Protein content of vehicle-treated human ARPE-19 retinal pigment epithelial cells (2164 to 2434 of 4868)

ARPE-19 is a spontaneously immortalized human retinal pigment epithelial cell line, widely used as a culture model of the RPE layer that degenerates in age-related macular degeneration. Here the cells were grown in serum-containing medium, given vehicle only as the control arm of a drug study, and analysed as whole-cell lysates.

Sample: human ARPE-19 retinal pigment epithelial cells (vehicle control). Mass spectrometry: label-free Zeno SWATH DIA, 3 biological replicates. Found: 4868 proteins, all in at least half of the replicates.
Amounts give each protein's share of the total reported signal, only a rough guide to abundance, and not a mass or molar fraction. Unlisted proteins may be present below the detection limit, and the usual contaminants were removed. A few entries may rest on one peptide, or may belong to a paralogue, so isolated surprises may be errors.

Symbol	Protein name	Amount (ppm)
SMARCE1	SWI/SNF-related matrix-associated actin-dependent regulator of chromatin subfamily E member 1	43
TXLNA	Alpha-taxilin	43
EHHADH	Peroxisomal bifunctional enzyme	43
CREM	cAMP-responsive element modulator	43
DNASE2	Deoxyribonuclease-2-alpha	43
BCCIP	BRCA2 and CDKN1A-interacting protein	43
WDR11	WD repeat-containing protein 11	43
STAM	Signal transducing adapter molecule 1	43
RBMXL1	RNA binding motif protein, X-linked-like-1	43
ARF3	ADP-ribosylation factor 3	43
ITGB4	Integrin beta-4	43
FNTA	Protein farnesyltransferase/geranylgeranyltransferase type-1 subunit alpha	43
ARL6IP1	ADP-ribosylation factor-like protein 6-interacting protein 1	43
NUP133	Nuclear pore complex protein Nup133	43
CSTF1	Cleavage stimulation factor subunit 1	43
RRAGA	Ras-related GTP-binding protein A	43
NDUFB9	NADH dehydrogenase [ubiquinone] 1 beta subcomplex subunit 9	43
HSD17B11	Estradiol 17-beta-dehydrogenase 11	43
MRPS33	Small ribosomal subunit protein mS33	43
PPP3R1	Calcineurin subunit B type 1	43
SDF2	Stromal cell-derived factor 2	43
ACSL1	Long-chain-fatty-acid--CoA ligase 1	43
NUP153	Nuclear pore complex protein Nup153	43
RBM17	Splicing factor 45	43
ACSS2	Acetyl-coenzyme A synthetase, cytoplasmic	43
POLR2L	DNA-directed RNA polymerases I, II, and III subunit RPABC5	43
MRPL17	Large ribosomal subunit protein bL17m	43
METTL26	Methyltransferase-like 26	43
EPS15L1	Epidermal growth factor receptor substrate 15-like 1	43
VPS25	Vacuolar protein-sorting-associated protein 25	43
DNAJC13	DnaJ homolog subfamily C member 13	43
SMARCB1	SWI/SNF-related matrix-associated actin-dependent regulator of chromatin subfamily B member 1	43
MTHFS	5-formyltetrahydrofolate cyclo-ligase	43
PARP4	Protein mono-ADP-ribosyltransferase PARP4	43
CARM1	Histone-arginine methyltransferase CARM1	42
BCL10	B-cell lymphoma/leukemia 10	42
MPZL1	Myelin protein zero-like protein 1	42
FAM136A	Protein FAM136A	42
NT5DC3	5'-nucleotidase domain-containing protein 3	42
SLC44A2	Choline transporter-like protein 2	42
THOP1	Thimet oligopeptidase	42
AP1S1	AP-1 complex subunit sigma-1A	42
CDK16	Cyclin-dependent kinase 16	42
ITPR3	Inositol 1,4,5-trisphosphate-gated calcium channel ITPR3	42
PLXDC2	Plexin domain-containing protein 2	42
CDK6	Cyclin-dependent kinase 6	42
NMNAT1	Nicotinamide/nicotinic acid mononucleotide adenylyltransferase 1	42
JAGN1	Protein jagunal homolog 1	42
PSMG2	Proteasome assembly chaperone 2	42
ADISSP	Adipose-secreted signaling protein	42
BCL7B	B-cell CLL/lymphoma 7 protein family member B	42
PAK1IP1	p21-activated protein kinase-interacting protein 1	42
GNPDA2	Glucosamine-6-phosphate deaminase 2	42
SORBS3	Vinexin	42
PLCB3	1-phosphatidylinositol 4,5-bisphosphate phosphodiesterase beta-3	42
STRN	Striatin	42
AACS	Acetoacetyl-CoA synthetase	42
POLR1C	DNA-directed RNA polymerases I and III subunit RPAC1	42
NUP58	Nucleoporin p58/p45	42
SCRIB	Protein scribble homolog	42
PRPS2	Ribose-phosphate pyrophosphokinase 2	42
EMC7	Endoplasmic reticulum membrane protein complex subunit 7	42
EML4	Echinoderm microtubule-associated protein-like 4	42
UQCR10	Cytochrome b-c1 complex subunit 9	42
DHRS7	Dehydrogenase/reductase SDR family member 7	42
MAD2L1	Mitotic spindle assembly checkpoint protein MAD2A	42
PCBP3	Poly(rC)-binding protein 3	42
ABHD12	Lysophosphatidylserine lipase ABHD12	41
USP39	Ubiquitin carboxyl-terminal hydrolase 39	41
DNM1	Dynamin-1	41
IRS2	Insulin receptor substrate 2	41
SART3	Spliceosome associated factor 3, U4/U6 recycling protein	41
COPS3	COP9 signalosome complex subunit 3	41
MRPS6	Small ribosomal subunit protein bS6m	41
GRSF1	G-rich sequence factor 1	41
U2SURP	U2 snRNP-associated SURP motif-containing protein	41
WDR82	WD repeat-containing protein 82	41
SPR	Sepiapterin reductase	41
CNPY3	Protein canopy homolog 3	41
CASP6	Caspase-6	41
EFHD2	EF-hand domain-containing protein D2	41
CCDC47	PAT complex subunit CCDC47	41
WASHC3	WASH complex subunit 3	41
NOC2L	Nucleolar complex protein 2 homolog	41
CYB5A	Cytochrome b5	41
TP53BP1	TP53-binding protein 1	41
RAD21	Double-strand-break repair protein rad21 homolog	41
WDR45B	WD repeat domain phosphoinositide-interacting protein 3	41
ANO6	Anoctamin-6	41
OGT	UDP-N-acetylglucosamine--peptide N-acetylglucosaminyltransferase 110 kDa subunit	41
WDR18	WD repeat-containing protein 18	41
APPL2	DCC-interacting protein 13-beta	41
ERG28	Ergosterol biosynthetic protein 28 homolog	41
ECI2	Enoyl-CoA delta isomerase 2	41
FAM3C	Protein FAM3C	41
RIPK1	Receptor-interacting serine/threonine-protein kinase 1	41
LRRFIP2	Leucine-rich repeat flightless-interacting protein 2	41
ADD1	Alpha-adducin	40
TGFBI	Transforming growth factor-beta-induced protein ig-h3	40
MAPKAPK2	MAP kinase-activated protein kinase 2	40
ISG15	Ubiquitin-like protein ISG15	40
CCS	Copper chaperone for superoxide dismutase	40
CCDC134	Coiled-coil domain-containing protein 134	40
NRBP1	Nuclear receptor-binding protein	40
PRKRA	Interferon-inducible double-stranded RNA-dependent protein kinase activator A	40
SEC24A	Protein transport protein Sec24A	40
PLCG1	1-phosphatidylinositol 4,5-bisphosphate phosphodiesterase gamma-1	40
ADAM10	Disintegrin and metalloproteinase domain-containing protein 10	40
SLC12A4	Solute carrier family 12 member 4	40
UBE3A	Ubiquitin-protein ligase E3A	40
PKP2	Plakophilin-2	40
Q9Y2S0		40
PREB	Guanine nucleotide-exchange factor SEC12	40
CDK5	Cyclin-dependent kinase 5	40
COMMD7	COMM domain-containing protein 7	40
WDR43	WD repeat-containing protein 43	40
MRPL9	Large ribosomal subunit protein bL9m	40
TM9SF1	Transmembrane 9 superfamily member 1	40
SKIC3	Superkiller complex protein 3	40
RBM12	RNA-binding protein 12	40
PCYT2	Ethanolamine-phosphate cytidylyltransferase	40
ERI3	ERI1 exoribonuclease 3	40
HSPBP1	Hsp70-binding protein 1	40
PCYT1A	Choline-phosphate cytidylyltransferase A	40
TRNT1	CCA tRNA nucleotidyltransferase 1, mitochondrial	40
GTPBP4	GTP-binding protein 4	40
DNAJC11	DnaJ homolog subfamily C member 11	40
KIFBP	KIF-binding protein	40
RRS1	Ribosome biogenesis regulatory protein homolog	40
CBFB	Core-binding factor subunit beta	40
INF2	Inverted formin-2	40
SF3B6	Splicing factor 3B subunit 6	40
MMUT	Methylmalonyl-CoA mutase, mitochondrial	39
PPM1A	Protein phosphatase 1A	39
NIF3L1	NIF3-like protein 1	39
EBNA1BP2	Probable rRNA-processing protein EBP2	39
L3HYPDH	Trans-3-hydroxy-L-proline dehydratase	39
POLR2E	DNA-directed RNA polymerases I, II, and III subunit RPABC1	39
RTCA	RNA 3'-terminal phosphate cyclase	39
HYI	Putative hydroxypyruvate isomerase	39
MAN2B1	Lysosomal alpha-mannosidase	39
NSUN2	RNA cytosine C(5)-methyltransferase NSUN2	39
STK38	Serine/threonine-protein kinase 38	39
DIABLO	Diablo IAP-binding mitochondrial protein	39
STX5	Syntaxin-5	39
CALB2	Calretinin	39
GHITM	Growth hormone-inducible transmembrane protein	39
ZNRD2	Protein ZNRD2	39
MRPS23	Small ribosomal subunit protein mS23	39
ATP6V1C2	V-type proton ATPase subunit C 2	39
DDX10	Probable ATP-dependent RNA helicase DDX10	39
GCDH	Glutaryl-CoA dehydrogenase, mitochondrial	39
CORO7	Coronin-7	39
ARMC9	LisH domain-containing protein ARMC9	39
PEX14	Peroxisomal membrane protein PEX14	39
SEC63	Translocation protein SEC63 homolog	39
HECTD3	E3 ubiquitin-protein ligase HECTD3	39
NME3	Nucleoside diphosphate kinase 3	39
DAP	Death-associated protein 1	39
RAMAC	RNA guanine-N7 methyltransferase activating subunit	39
UBR5	E3 ubiquitin-protein ligase UBR5	39
ERGIC3	Endoplasmic reticulum-Golgi intermediate compartment protein 3	38
NLN	Neurolysin, mitochondrial	38
EFEMP1	EGF-containing fibulin-like extracellular matrix protein 1	38
PTCD3	Small ribosomal subunit protein mS39	38
SPC24	Kinetochore protein Spc24	38
PTPN23	Tyrosine-protein phosphatase non-receptor type 23	38
TRAPPC4	Trafficking protein particle complex subunit 4	38
RAB11FIP1	Rab11 family-interacting protein 1	38
SEC16A	Protein transport protein Sec16A	38
CSTF2	Cleavage stimulation factor subunit 2	38
RAB3GAP1	Rab3 GTPase-activating protein catalytic subunit	38
H1-0	Histone H1.0	38
SNAP29	Synaptosomal-associated protein 29	38
PES1	Pescadillo homolog	38
CSNK1A1L	Casein kinase I isoform alpha-like	38
PLRG1	Pleiotropic regulator 1	38
PSMB9	Proteasome subunit beta type-9	38
MYO1B	Unconventional myosin-Ib	38
GALM	Galactose mutarotase	38
SULT1A1	Sulfotransferase 1A1	38
MLEC	Malectin	38
NOC3L	Nucleolar complex protein 3 homolog	38
RRP12	RRP12-like protein	38
TRIP10	Cdc42-interacting protein 4	38
WFS1	Wolframin	38
WDFY1	WD repeat and FYVE domain-containing protein 1	38
UBE4A	Ubiquitin conjugation factor E4 A	38
MID1	E3 ubiquitin-protein ligase Midline-1	38
STAU2	Double-stranded RNA-binding protein Staufen homolog 2	38
RAB35	Ras-related protein Rab-35	38
ETFDH	Electron transfer flavoprotein-ubiquinone oxidoreductase, mitochondrial	38
STX4	Syntaxin-4	38
NUP62	Nuclear pore glycoprotein p62	38
PTRHD1	Putative peptidyl-tRNA hydrolase PTRHD1	38
PPP6R3	Serine/threonine-protein phosphatase 6 regulatory subunit 3	38
FMR1	Fragile X messenger ribonucleoprotein 1	38
PRPF3	U4/U6 small nuclear ribonucleoprotein Prp3	37
LOXL2	Lysyl oxidase homolog 2	37
WASHC5	WASH complex subunit 5	37
VKORC1L1	Vitamin K epoxide reductase complex subunit 1-like protein 1	37
ARMT1	Damage-control phosphatase ARMT1	37
SUPT5H	Transcription elongation factor SPT5	37
CDK5RAP3	CDK5 regulatory subunit-associated protein 3	37
POLR2C	DNA-directed RNA polymerase II subunit RPB3	37
TUBG2	Tubulin gamma-2 chain	37
BAZ1B	Tyrosine-protein kinase BAZ1B	37
H2AC18	Histone H2A type 2-A	37
ERGIC2	Endoplasmic reticulum-Golgi intermediate compartment protein 2	37
KYAT3	Kynurenine--oxoglutarate transaminase 3	37
HDAC7	Histone deacetylase 7	37
GSK3B	Glycogen synthase kinase-3 beta	37
NUP88	Nuclear pore complex protein Nup88	37
GALNT7	N-acetylgalactosaminyltransferase 7	37
MMS19	MMS19 nucleotide excision repair protein homolog	37
PTK2	Focal adhesion kinase 1	37
BYSL	Bystin	37
SYAP1	Synapse-associated protein 1	37
NPEPL1	Probable aminopeptidase NPEPL1	37
KLC2	Kinesin light chain 2	37
AAAS	Aladin	37
PDP1	[Pyruvate dehydrogenase [acetyl-transferring]]-phosphatase 1, mitochondrial	37
CDC34	Ubiquitin-conjugating enzyme E2 R1	37
NCOR2	Nuclear receptor corepressor 2	37
EXOC1	Exocyst complex component 1	37
GCSH	Glycine cleavage system H protein, mitochondrial	37
EXOSC6	Exosome complex component MTR3	37
SGPL1	Sphingosine-1-phosphate lyase 1	37
ZC3HAV1	Zinc finger CCCH-type antiviral protein 1	37
NEPRO	Nucleolus and neural progenitor protein	37
TSPAN3	Tetraspanin-3	37
DDX18	ATP-dependent RNA helicase DDX18	37
EFL1	Elongation factor-like GTPase 1	37
SPARC	SPARC	37
NUP160	Nuclear pore complex protein Nup160	37
NUP37	Nucleoporin Nup37	37
AIDA	Axin interactor, dorsalization-associated protein	37
MRPL38	Large ribosomal subunit protein mL38	37
OSBPL8	Oxysterol-binding protein-related protein 8	37
VPS33B	Vacuolar protein sorting-associated protein 33B	37
LRRFIP1	Leucine-rich repeat flightless-interacting protein 1	37
DLG2	Disks large homolog 2	37
GADD45GIP1	Large ribosomal subunit protein mL64	37
STXBP1	Syntaxin-binding protein 1	37
MFSD10	Major facilitator superfamily domain-containing protein 10	37
MAVS	Mitochondrial antiviral-signaling protein	36
DDX54	ATP-dependent RNA helicase DDX54	36
DTD1	D-aminoacyl-tRNA deacylase 1	36
POLR2B	DNA-directed RNA polymerase II subunit RPB2	36
NAGA	Alpha-N-acetylgalactosaminidase	36
RFC4	Replication factor C subunit 4	36
EXOC2	Exocyst complex component 2	36
ELMO2	Engulfment and cell motility protein 2	36
WIPI2	WD repeat domain phosphoinositide-interacting protein 2	36
STAM2	Signal transducing adapter molecule 2	36
FOXK1	Forkhead box protein K1	36
CTIF	CBP80/20-dependent translation initiation factor	36
SVIL	Supervillin	36
SMC4	Structural maintenance of chromosomes protein 4	36
RAB31	Ras-related protein Rab-31	36
SMAD4	Mothers against decapentaplegic homolog 4	36
DCAF7	DDB1- and CUL4-associated factor 7	36
NDUFS8	NADH dehydrogenase [ubiquinone] iron-sulfur protein 8, mitochondrial	36
SLC29A1	Equilibrative nucleoside transporter 1	36
OSBPL11	Oxysterol-binding protein-related protein 11	36
NUBP1	Cytosolic Fe-S cluster assembly factor NUBP1	36
UBXN6	UBX domain-containing protein 6	36
RFC2	Replication factor C subunit 2	36
DCK	Deoxycytidine kinase	36
MED1	Mediator of RNA polymerase II transcription subunit 1	36
PELP1	Proline-, glutamic acid- and leucine-rich protein 1	36